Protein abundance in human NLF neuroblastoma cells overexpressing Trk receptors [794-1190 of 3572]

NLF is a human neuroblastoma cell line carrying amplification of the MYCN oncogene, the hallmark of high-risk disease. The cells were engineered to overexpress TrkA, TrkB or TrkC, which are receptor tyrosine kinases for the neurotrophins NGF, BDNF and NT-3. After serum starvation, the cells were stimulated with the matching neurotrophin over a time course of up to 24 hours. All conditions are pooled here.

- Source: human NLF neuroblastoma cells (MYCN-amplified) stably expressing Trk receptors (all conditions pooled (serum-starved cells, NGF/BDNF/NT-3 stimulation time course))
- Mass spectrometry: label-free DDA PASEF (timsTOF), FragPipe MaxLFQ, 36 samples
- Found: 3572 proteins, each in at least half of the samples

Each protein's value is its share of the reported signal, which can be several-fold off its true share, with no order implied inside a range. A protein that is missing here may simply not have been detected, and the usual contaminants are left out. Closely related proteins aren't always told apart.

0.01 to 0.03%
ABCE1 (ATP-binding cassette sub-family E member 1); ABI2 (Abl interactor 2); ACAT2 (Acetyl-CoA acetyltransferase, cytosolic); ACBD3 (Golgi resident protein GCP60); ACO2 (Aconitate hydratase, mitochondrial); ACP1 (Low molecular weight phosphotyrosine protein phosphatase); ACSL3 (Fatty acid CoA ligase Acsl3); ACTR1A (Alpha-centractin); ACTR2 (Actin-related protein 2); ADH5 (Alcohol dehydrogenase class-3); ADK (Adenosine kinase); ADNP (Activity-dependent neuroprotector homeobox protein); AGPS (Alkyldihydroxyacetonephosphate synthase, peroxisomal); AIMP1 (Aminoacyl tRNA synthase complex-interacting multifunctional protein 1); AKAP12 (A-kinase anchor protein 12); AKR1A1 (Aldo-keto reductase family 1 member A1).
AKR1C3 (Aldo-keto reductase family 1 member C3); ANKZF1 (tRNA endonuclease ANKZF1); ANLN (Anillin); ANP32B (Acidic leucine-rich nuclear phosphoprotein 32 family member B); APMAP (Adipocyte plasma membrane-associated protein); ARCN1 (Coatomer subunit delta); ARFGAP1 (ADP-ribosylation factor GTPase-activating protein 1); ARFIP1 (Arfaptin-1); ARHGAP1 (Rho GTPase-activating protein 1); ARPC3 (Actin-related protein 2/3 complex subunit 3); ARPC5 (Actin-related protein 2/3 complex subunit 5); ARPC5L (Actin-related protein 2/3 complex subunit 5-like protein); ATAD3A (ATPase family AAA domain-containing protein 3A); ATF7IP2 (Activating transcription factor 7-interacting protein 2); ATOX1 (Copper transport protein ATOX1); ATP5IF1 (ATPase inhibitor, mitochondrial).
ATP6V1E1 (V-type proton ATPase subunit E 1); ATXN2L (Ataxin-2-like protein); AURKB (Aurora kinase B); BCCIP (BRCA2 and CDKN1A-interacting protein); BPNT1 (3'(2'),5'-bisphosphate nucleotidase 1); CAPN2 (Calpain-2 catalytic subunit); CAPNS1 (Calpain small subunit 1); CAPZA2 (F-actin-capping protein subunit alpha-2); CBR1 (Carbonyl reductase [NADPH] 1); CBX8 (Chromobox protein homolog 8); CCDC12 (Coiled-coil domain-containing protein 12); CCDC124 (Coiled-coil domain-containing protein 124); CDC40 (Pre-mRNA-processing factor 17); CDC42 (Cell division control protein 42 homolog); CDC5L (Cell division cycle 5-like protein); CDK5 (Cyclin-dependent kinase 5).
CDK6 (Cyclin-dependent kinase 6); CEBPZ (CCAAT/enhancer-binding protein zeta); CENPV (Centromere protein V); CFDP1 (Craniofacial development protein 1); CFL2 (Cofilin-2); CHCHD3 (MICOS complex subunit MIC19); CHD4 (Chromodomain-helicase-DNA-binding protein 4); CHERP (Calcium homeostasis endoplasmic reticulum protein); CHMP5 (Charged multivesicular body protein 5); CIAPIN1 (Anamorsin); CLIC1 (Chloride intracellular channel protein 1); CLNS1A (Methylosome subunit pICln); CMTR1 (Cap-specific mRNA (nucleoside-2'-O-)-methyltransferase 1); COL14A1 (Collagen alpha-1(XIV) chain); COL1A1 (Collagen alpha-1(I) chain); COL3A1 (Collagen alpha-1(III) chain).
COPG1 (Coatomer subunit gamma-1); COX5A (Cytochrome c oxidase subunit 5A, mitochondrial); COX6B1 (Cytochrome c oxidase subunit 6B1); COX6C (Cytochrome c oxidase subunit 6C); CRMP1 (Dihydropyrimidinase-related protein 1); CRNKL1 (Crooked neck-like protein 1); CS (Citrate synthase, mitochondrial); CSDE1 (Cold shock domain-containing protein E1); CSNK1D (Casein kinase I isoform delta); CTNNA1 (Catenin alpha-1); CTNNBL1 (Beta-catenin-like protein 1); CTR9 (RNA polymerase-associated protein CTR9 homolog); CTSC (Dipeptidyl peptidase 1); CTSD (Cathepsin D); CUL1 (Cullin-1); DBNL (Drebrin-like protein).
DCXR (L-xylulose reductase); DDB1 (DNA damage-binding protein 1); DDX27 (Probable ATP-dependent RNA helicase DDX27); DDX47 (Probable ATP-dependent RNA helicase DDX47); DDX50 (ATP-dependent RNA helicase DDX50); DENR (Density-regulated protein); DFFA (DNA fragmentation factor subunit alpha); DHX30 (ATP-dependent RNA helicase DHX30); DLST (Dihydrolipoyllysine-residue succinyltransferase component of 2-oxoglutarate dehydrogenase complex, mitochondrial); DNAJB1 (DnaJ homolog subfamily B member 1); DNPH1 (5-hydroxymethyl-dUMP N-hydrolase); DNTTIP2 (Deoxynucleotidyltransferase terminal-interacting protein 2); DPY19L1 (Protein C-mannosyl-transferase DPY19L1); DPYSL4 (Dihydropyrimidinase-related protein 4); DTD1 (D-aminoacyl-tRNA deacylase 1); DYNLT1 (Dynein light chain Tctex-type 1).
EDC4 (Enhancer of mRNA-decapping protein 4); EFHD2 (EF-hand domain-containing protein D2); EGFR (Epidermal growth factor receptor); EIF3C (Eukaryotic translation initiation factor 3 subunit C); EIF3D (Eukaryotic translation initiation factor 3 subunit D); EIF3J (Eukaryotic translation initiation factor 3 subunit J); EIF3K (Eukaryotic translation initiation factor 3 subunit K); EIF4G2 (Eukaryotic translation initiation factor 4 gamma 2); ELAVL3 (ELAV-like protein 3); EMC2 (ER membrane protein complex subunit 2); EMD (Emerin); ENOPH1 (Enolase-phosphatase E1); ENY2 (Transcription and mRNA export factor ENY2); ERO1A (ERO1-like protein alpha); EXOSC10 (Exosome complex component 10); EYA3 (Protein phosphatase EYA3).
FAF2 (FAS-associated factor 2); FAM114A2 (Protein FAM114A2); FDFT1 (Squalene synthase); FEN1 (Flap endonuclease 1); FH (Fumarate hydratase, mitochondrial); FKBP10 (Peptidyl-prolyl cis-trans isomerase FKBP10); FKBP5 (Peptidyl-prolyl cis-trans isomerase FKBP5); FTSJ3 (pre-rRNA 2'-O-ribose RNA methyltransferase FTSJ3); GADD45GIP1 (Large ribosomal subunit protein mL64); GATD3B (Putative glutamine amidotransferase-like class 1 domain-containing protein 3B, mitochondrial); GDI1 (Rab GDP dissociation inhibitor alpha); GEN1 (Flap endonuclease GEN homolog 1); GET3 (ATPase GET3); GLOD4 (Glyoxalase domain-containing protein 4); GNL1 (Guanine nucleotide-binding protein-like 1); GNPDA1 (Glucosamine-6-phosphate deaminase 1).
GRPEL1 (GrpE protein homolog 1, mitochondrial); GTF2F1 (General transcription factor IIF subunit 1); GTF2F2 (General transcription factor IIF subunit 2); GTF3C1 (General transcription factor 3C polypeptide 1); GTF3C4 (General transcription factor 3C polypeptide 4); GTF3C5 (General transcription factor 3C polypeptide 5); HADHB (Trifunctional enzyme subunit beta, mitochondrial); HARS1 (Histidine--tRNA ligase, cytoplasmic); HCFC1 (Host cell factor 1); HDAC1 (Histone deacetylase 1); HDGFL2 (Hepatoma-derived growth factor-related protein 2); HGS (Hepatocyte growth factor-regulated tyrosine kinase substrate); HMGCS1 (Hydroxymethylglutaryl-CoA synthase, cytoplasmic); HMOX2 (Heme oxygenase 2); HNRNPUL2 (Heterogeneous nuclear ribonucleoprotein U-like protein 2); HPRT1 (Hypoxanthine-guanine phosphoribosyltransferase).
HSDL2 (Hydroxysteroid dehydrogenase-like protein 2); HSPBP1 (Hsp70-binding protein 1); HYOU1 (Hypoxia up-regulated protein 1); HYPK (Huntingtin-interacting protein K); IARS1 (Isoleucine--tRNA ligase, cytoplasmic); IARS2 (Isoleucine--tRNA ligase, mitochondrial); IDI1 (Isopentenyl-diphosphate Delta-isomerase 1); IGF2BP2 (Insulin-like growth factor 2 mRNA-binding protein 2); IGF2BP3 (Insulin-like growth factor 2 mRNA-binding protein 3); IMMT (MICOS complex subunit MIC60); IMP4 (U3 small nucleolar ribonucleoprotein protein IMP4); IMPA1 (Inositol monophosphatase 1); IPO9 (Importin-9); IQGAP1 (Ras GTPase-activating-like protein IQGAP1); ITGB1 (Integrin beta-1); KDM3B (Lysine-specific demethylase 3B).
KLC1 (Kinesin light chain 1); KPNA6 (Importin subunit alpha-7); LASP1 (LIM and SH3 domain protein 1); LIMD2 (LIM domain-containing protein 2); LIN7C (Protein lin-7 homolog C); LMAN2 (Vesicular integral-membrane protein VIP36); LRRC59 (Leucine-rich repeat-containing protein 59); LRRFIP1 (Leucine-rich repeat flightless-interacting protein 1); LSM1 (U6 snRNA-associated Sm-like protein LSm1); LSM14B (Protein LSM14 homolog B); LSM8 (U6 snRNA-associated Sm-like protein LSm8); LTA4H (Leukotriene A-4 hydrolase); LUC7L (Putative RNA-binding protein Luc7-like 1); LUC7L3 (Luc7-like protein 3); LYPLA2 (Acyl-protein thioesterase 2); MANF (Mesencephalic astrocyte-derived neurotrophic factor).
MAP2 (Microtubule-associated protein 2); MAP2K1 (Dual specificity mitogen-activated protein kinase kinase 1); MAT2B (Methionine adenosyltransferase 2 subunit beta); MBOAT7 (Membrane-bound acylglycerophosphatidylinositol O-acyltransferase MBOAT7); MCM2 (DNA replication licensing factor MCM2); MCM3 (DNA replication licensing factor MCM3); MCRIP1 (Mapk-regulated corepressor-interacting protein 1); MESD (LRP chaperone MESD); MGST3 (Glutathione S-transferase 3, mitochondrial); MIF (Macrophage migration inhibitory factor); MRPS7 (Small ribosomal subunit protein uS7m); MSI1 (RNA-binding protein Musashi homolog 1); MTA2 (Metastasis-associated protein MTA2); MYBBP1A (Myb-binding protein 1A); NAA50 (N-alpha-acetyltransferase 50); NAMPT (Nicotinamide phosphoribosyltransferase).
NCAPD2 (Condensin complex subunit 1); NCAPH (Condensin complex subunit 2); NCBP1 (Nuclear cap-binding protein subunit 1); NELFB (Negative elongation factor B); NFKB1 (Nuclear factor NF-kappa-B p105 subunit); NIPSNAP2 (Protein NipSnap homolog 2); NOC4L (Nucleolar complex protein 4 homolog); NOP16 (Nucleolar protein 16); NOP2 (28S rRNA (cytosine(4447)-C(5))-methyltransferase); NOP56 (Nucleolar protein 56); NOSIP (Nitric oxide synthase-interacting protein); NSFL1C (NSFL1 cofactor p47); NTMT1 (N-terminal Xaa-Pro-Lys N-methyltransferase 1); NUBP1 (Cytosolic Fe-S cluster assembly factor NUBP1); NUDCD3 (NudC domain-containing protein 3); NUP153 (Nuclear pore complex protein Nup153).
NUP205 (Nuclear pore complex protein Nup205); NUP43 (Nucleoporin Nup43); NUP93 (Nuclear pore complex protein Nup93); OAT (Ornithine aminotransferase, mitochondrial); OGA (Protein O-GlcNAcase); OGT (UDP-N-acetylglucosamine--peptide N-acetylglucosaminyltransferase 110 kDa subunit); OLA1 (Obg-like ATPase 1); OSBPL3 (Oxysterol-binding protein-related protein 3); P4HA2 (Prolyl 4-hydroxylase subunit alpha-2); PABPC4 (Polyadenylate-binding protein 4); PAFAH1B1 (Platelet-activating factor acetylhydrolase IB subunit beta); PAFAH1B2 (Platelet-activating factor acetylhydrolase IB subunit alpha2); PCBP1 (Poly(rC)-binding protein 1); PCM1 (Pericentriolar material 1 protein); PCNA (Proliferating cell nuclear antigen); PDAP1 (28 kDa heat- and acid-stable phosphoprotein).
PDCD6IP (Programmed cell death 6-interacting protein); PDHB (Pyruvate dehydrogenase E1 component subunit beta, mitochondrial); PEA15 (Astrocytic phosphoprotein PEA-15); PES1 (Pescadillo homolog); PFKM (ATP-dependent 6-phosphofructokinase, muscle type); PHF5A (PHD finger-like domain-containing protein 5A); PITPNB (Phosphatidylinositol transfer protein beta isoform); PLAA (Phospholipase A-2-activating protein); PLOD1 (Procollagen-lysine,2-oxoglutarate 5-dioxygenase 1); PNO1 (RNA-binding protein PNO1); POFUT1 (GDP-fucose protein O-fucosyltransferase 1); POLR1B (DNA-directed RNA polymerase I subunit RPA2); PPIH (Peptidyl-prolyl cis-trans isomerase H); PPIL3 (Peptidyl-prolyl cis-trans isomerase-like 3); PPME1 (Protein phosphatase methylesterase 1); PPP1CA (Serine/threonine-protein phosphatase PP1-alpha catalytic subunit).
PPP2R2A (Serine/threonine-protein phosphatase 2A 55 kDa regulatory subunit B alpha isoform); PPP2R5E (Serine/threonine-protein phosphatase 2A 56 kDa regulatory subunit epsilon isoform); PQBP1 (Polyglutamine-binding protein 1); PRKAA1 (5'-AMP-activated protein kinase catalytic subunit alpha-1); PRKAR1A (cAMP-dependent protein kinase type I-alpha regulatory subunit); PRKAR2B (cAMP-dependent protein kinase type II-beta regulatory subunit); PRPF31 (U4/U6 small nuclear ribonucleoprotein Prp31); PRRC2C (Protein PRRC2C); PSMB2 (Proteasome subunit beta type-2); PSMB3 (Proteasome subunit beta type-3); PSMB6 (Proteasome subunit beta type-6); PSMD11 (26S proteasome non-ATPase regulatory subunit 11); PSMD13 (26S proteasome non-ATPase regulatory subunit 13); PSMD3 (26S proteasome non-ATPase regulatory subunit 3); PSMD4 (26S proteasome non-ATPase regulatory subunit 4); PSME2 (Proteasome activator complex subunit 2).
PSPC1 (Paraspeckle component 1); PTP4A2 (Protein tyrosine phosphatase type IVA 2); PUF60 (Poly(U)-binding-splicing factor PUF60); PYCR1 (Pyrroline-5-carboxylate reductase 1, mitochondrial); PYGB (Glycogen phosphorylase, brain form); PYGL (Glycogen phosphorylase, liver form); PYM1 (Partner of Y14 and mago); QARS1 (Glutamine--tRNA ligase); RAB1B (Ras-related protein Rab-1B); RAB21 (Ras-related protein Rab-21); RAB6A (Ras-related protein Rab-6A); RAB8A (Ras-related protein Rab-8A); RAMAC (RNA guanine-N7 methyltransferase activating subunit); RANGAP1 (Ran GTPase-activating protein 1); RBM10 (RNA-binding protein 10); RBM17 (Splicing factor 45).
RBM4B (RNA-binding protein 4B); RDX (Radixin); RFC3 (Replication factor C subunit 3); RFC4 (Replication factor C subunit 4); RFC5 (Replication factor C subunit 5); RICTOR (Rapamycin-insensitive companion of mTOR); RNF2 (E3 ubiquitin-protein ligase RING2); RNMT (mRNA cap guanine-N(7) methyltransferase); RPA2 (Replication protein A 32 kDa subunit); RPF2 (Ribosome production factor 2 homolog); RPL36A (Large ribosomal subunit protein eL42); RPLP1 (Large ribosomal subunit protein P1); RPN2 (Dolichyl-diphosphooligosaccharide--protein glycosyltransferase subunit 2); RPP30 (Ribonuclease P protein subunit p30); RPS23 (Small ribosomal subunit protein uS12); RPS24 (Small ribosomal subunit protein eS24).
RPS27L (Ribosomal protein eS27-like); RPS6KA3 (Ribosomal protein S6 kinase alpha-3); RRP12 (RRP12-like protein); RTCB (RNA-splicing ligase RtcB homolog); RTRAF (RNA transcription, translation and transport factor protein); RUFY1 (RUN and FYVE domain-containing protein 1); SART1 (U4/U6.U5 tri-snRNP-associated protein 1); SART3 (Spliceosome associated factor 3, U4/U6 recycling protein); SCAMP1 (Secretory carrier-associated membrane protein 1); SCARB2 (Lysosome membrane protein 2); SCO1 (Protein SCO1 homolog, mitochondrial); SCP2 (Sterol carrier protein 2); SEC24B (Protein transport protein Sec24B); SEC24D (Protein transport protein Sec24D); SEC31A (Protein transport protein Sec31A); SEMG1 (Semenogelin-1).
SEPTIN6 (Septin-6); SEPTIN9 (Septin-9); SF3B6 (Splicing factor 3B subunit 6); SH3BGRL (Adapter SH3BGRL); SKIC8 (Superkiller complex protein 8); SLC16A1 (Monocarboxylate transporter 1); SLC25A10 (Mitochondrial dicarboxylate carrier); SLC25A5 (ADP/ATP translocase 2); SMARCA4 (SWI/SNF-related matrix-associated actin-dependent regulator of chromatin subfamily A member 4); SMARCC2 (SWI/SNF complex subunit SMARCC2); SMC2 (Structural maintenance of chromosomes protein 2); SMC4 (Structural maintenance of chromosomes protein 4); SMCHD1 (Structural maintenance of chromosomes flexible hinge domain-containing protein 1); SMS (Spermine synthase); SNW1 (SNW domain-containing protein 1); SNX6 (Sorting nexin-6).
SQSTM1 (Sequestosome-1); SRGAP1 (SLIT-ROBO Rho GTPase-activating protein 1); SRP19 (Signal recognition particle 19 kDa protein); SRP68 (Signal recognition particle subunit SRP68); SRPRA (Signal recognition particle receptor subunit alpha); SRSF11 (Serine/arginine-rich splicing factor 11); SSBP1 (Single-stranded DNA-binding protein, mitochondrial); SSRP1 (FACT complex subunit SSRP1); STK24 (Serine/threonine-protein kinase 24); STUB1 (E3 ubiquitin-protein ligase CHIP); SUMF2 (Inactive C-alpha-formylglycine-generating enzyme 2); SUPT4H1 (Transcription elongation factor SPT4); SUPT5H (Transcription elongation factor SPT5); SYT1 (Synaptotagmin-1); TACO1 (Translational activator of cytochrome c oxidase 1); TBRG4 (FAST kinase domain-containing protein 4).
TBX2 (T-box transcription factor TBX2); TCEA1 (Transcription elongation factor A protein 1); TFAM (Transcription factor A, mitochondrial); THOC7 (THO complex subunit 7); THOP1 (Thimet oligopeptidase); THUMPD1 (THUMP domain-containing protein 1); TJP1 (Tight junction protein 1); TMA16 (Translation machinery-associated protein 16); TMED2 (Transmembrane emp24 domain-containing protein 2); TOMM70 (Mitochondrial import receptor subunit TOM70); TOP1 (DNA topoisomerase 1); TOP2B (DNA topoisomerase 2-beta); TP53BP1 (TP53-binding protein 1); TP53I3 (Quinone oxidoreductase PIG3); TPM2 (Tropomyosin beta chain); TRA2A (Transformer-2 protein homolog alpha).
TRIO (Triple functional domain protein); TRIP13 (Pachytene checkpoint protein 2 homolog); TRIR (Telomerase RNA component interacting RNase); TRMT10C (tRNA methyltransferase 10 homolog C); TRRAP (Transformation/transcription domain-associated protein); TSN (Translin); TUBB6 (Tubulin beta-6 chain); TWF2 (Twinfilin-2); TXNDC12 (Thioredoxin domain-containing protein 12); TXNRD1 (Thioredoxin reductase 1, cytoplasmic); TYMS (Thymidylate synthase); UBE2C (Ubiquitin-conjugating enzyme E2 C); UBE2M (NEDD8-conjugating enzyme Ubc12); UBE2N (Ubiquitin-conjugating enzyme E2 N); UBE2O ((E3-independent) E2 ubiquitin-conjugating enzyme); UBE2S (Ubiquitin-conjugating enzyme E2 S).
UBE4B (Ubiquitin conjugation factor E4 B); UBQLN1 (Ubiquilin-1); UCHL3 (Ubiquitin carboxyl-terminal hydrolase isozyme L3); UFL1 (E3 UFM1-protein ligase 1); UGDH (UDP-glucose 6-dehydrogenase); UGGT1 (UDP-glucose:glycoprotein glucosyltransferase 1); UGP2 (UTP--glucose-1-phosphate uridylyltransferase); UQCRC2 (Cytochrome b-c1 complex subunit 2, mitochondrial); USP7 (Ubiquitin carboxyl-terminal hydrolase 7); USP9X (Ubiquitin carboxyl-terminal hydrolase 9X); VAMP3 (Vesicle-associated membrane protein 3); VAPA (Vesicle-associated membrane protein-associated protein A); VAPB (Vesicle-associated membrane protein-associated protein B/C); VARS1 (Valine--tRNA ligase); VAT1 (Synaptic vesicle membrane protein VAT-1 homolog); VBP1 (Prefoldin subunit 3).
VCL (Vinculin); VPS35 (Vacuolar protein sorting-associated protein 35); VPS50 (Syndetin); WBP11 (WW domain-binding protein 11); WDR3 (WD repeat-containing protein 3); XAB2 (Pre-mRNA-splicing factor SYF1); XRN2 (5'-3' exoribonuclease 2); YARS1 (Tyrosine--tRNA ligase, cytoplasmic); YLPM1 (YLP motif-containing protein 1); YTHDC1 (YTH domain-containing protein 1); ZC3H11A (Zinc finger CCCH domain-containing protein 11A); ZFR (Zinc finger RNA-binding protein); ZNF326 (DBIRD complex subunit ZNF326).